== SPIN2B (Spindlin-2B), Homo sapiens ==

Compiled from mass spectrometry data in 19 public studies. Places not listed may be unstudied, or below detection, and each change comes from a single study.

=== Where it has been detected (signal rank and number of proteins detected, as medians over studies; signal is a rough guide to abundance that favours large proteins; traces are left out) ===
- neurons — rank 3500 of 5800 (1 study)
- double-positive cells — rank 3900 of 5800 (1 study)
- iPSC-derived cardiomyocytes — rank 5700 of 11000 (1 study)
- T-REx-293 cells — rank 5100 of 8900 (1 study)
- Merkel cell carcinoma xenograft tumor (Homo sapiens with Mus musculus) — rank 5700 of 11000 (1 study)
- SW620 cells — rank 4900 of 7200 (1 study)
- iPSC-derived neural cells — rank 5300 of 8300 (1 study)
- HEK293 cells — rank 6000 of 8700 (1 study)
- SH-SY5Y cells — rank 6300 of 9500 (2 studies, 6100 to 6500)

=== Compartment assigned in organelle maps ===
- nucleus — iNeurons

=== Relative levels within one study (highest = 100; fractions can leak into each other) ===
- bone cancer cell lines 100, prostate cancer cell lines 80, haematopoietic and lymphoid cancer cell lines 61, lung cancer cell lines 53, down to thyroid cancer cells 14
- fractions of neural stem cells: nucleus 100, cytosol 25, whole 20

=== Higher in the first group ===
- H9 human embryonic stem cells differentiating into induced neurons by NGN2 induction; day 8 vs day 0 of neuronal differentiation: 1.7× (n=2)
- H9 human embryonic stem cells differentiating into induced neurons by NGN2 induction; day 10 vs day 0 of neuronal differentiation: 1.4× (n=2)
- H9 human embryonic stem cells differentiating into induced neurons by NGN2 induction; day 12 vs day 0 of neuronal differentiation: 1.4× (n=2)
- early-stage non-small cell lung cancer tumours; large cell neuroendocrine carcinoma vs adenocarcinoma: 1.8× (n=10)
- human PaTu-8902 pancreatic cancer cells; 5 uM brequinar (24 h) vs DMSO: 1.7× (n=3)
- human PaTu-8902 pancreatic cancer cells; 500 nM brequinar (7 days) vs DMSO: 1.7× (n=3)
- human PaTu-8902 pancreatic cancer cells; 5 uM brequinar (7 days) vs DMSO: 1.5× (n=3)
- human PaTu-8988T pancreatic cancer cells; 5 uM brequinar (24 h) vs DMSO: 2.6× (n=3)
- chromatin fraction of human U2OS cells; H2O2 (60 min) vs untreated: 1.9× (n=4)

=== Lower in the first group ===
- human HFFF-TERT fibroblasts; vaccinia virus 18 h vs 18 h mock: 1.7× (n=3)
- H9 human embryonic stem cells differentiating into induced neurons by NGN2 induction; day 1 vs day 0 of neuronal differentiation: 1.3× (n=2)
- H9 human embryonic stem cells differentiating into induced neurons by NGN2 induction; day 2 vs day 0 of neuronal differentiation: 1.6× (n=2)
- human Ff-I01 iPSCs differentiated into hepatocyte-like cells in 2D culture; day 13 of differentiation vs day 0 iPSCs: 2.9× (n=3)
- human Ff-I01 iPSCs differentiated into hepatocyte-like cells in 2D culture; day 21 of differentiation vs day 0 iPSCs: 4.9× (n=3)

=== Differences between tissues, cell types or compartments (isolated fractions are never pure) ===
- Homo sapiens CD4+ T cells; nucleus vs cytosol, resting cells: 20× higher (n=3)
- human neural stem cells; nucleus vs whole cell input: 4.2× higher (n=4)
- human neural stem cells; nucleus vs cytosol: 3.9× higher (n=4)